**Arabidopsis thaliana Sm-like protein LSM3A (LSM3A)**

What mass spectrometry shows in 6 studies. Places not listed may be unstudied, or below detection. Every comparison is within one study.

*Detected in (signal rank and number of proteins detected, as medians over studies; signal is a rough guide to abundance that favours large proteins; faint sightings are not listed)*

root | no. 1700 of 7100 (2 studies, 1600 to 1800)
whole plant | no. 3800 of 7700 (2 studies, 2000 to 5600)
leaf | no. 2900 of 4300 (1 study)

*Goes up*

150 mM NaCl for 2 days vs untreated, in Col-0 [seedlings of Arabidopsis thaliana Col-0]: 1.8× (n=3)
nitrogen starvation vs control with nitrogen, in atg8 nine-gene mutant [Arabidopsis thaliana plants]: 1.6× (n=4)

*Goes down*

carbon starvation vs control with carbon, in atg8 nine-gene mutant [Arabidopsis thaliana plants]: 1.6× (n=4)